Acidic stool metabolites in ulcerative colitis compared with non-IBD controls (HILIC negative mode)

Stool from people with ulcerative colitis was compared with stool from people without inflammatory bowel disease by HILIC–mass spectrometry in negative ion mode. Ulcerative colitis is a chronic inflammatory disease of the colon lining. It is accompanied by changes in gut bacterial communities and their metabolic products.

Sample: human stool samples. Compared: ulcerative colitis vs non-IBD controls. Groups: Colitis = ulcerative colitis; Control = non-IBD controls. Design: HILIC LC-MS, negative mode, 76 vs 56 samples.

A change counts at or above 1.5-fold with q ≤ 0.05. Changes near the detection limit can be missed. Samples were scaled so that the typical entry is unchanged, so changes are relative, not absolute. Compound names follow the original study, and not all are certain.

Of 98 compounds compared, 3 were higher and 2 lower in “Colitis” than in “Control”.

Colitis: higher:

| molecule | fold change | q |
| --- | --- | --- |
| Taurine | 9.3-fold | 0.001 |
| Docosapentaenoic acid | 4-fold | 0.02 |
| Cystine | 2.4-fold | 0.02 |

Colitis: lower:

| metabolite | fold change | q |
| --- | --- | --- |
| Hydrocinnamic acid | 4.9-fold | 0.04 |
| Nicotinic acid | 1.7-fold | 0.03 |

Taurine rises most (9.3-fold), followed by 4-nitrophenol, docosapentaenoic acid and cystine. Hydrocinnamic acid, produced by gut bacteria from phenylalanine, is lower, consistent with altered microbial metabolism.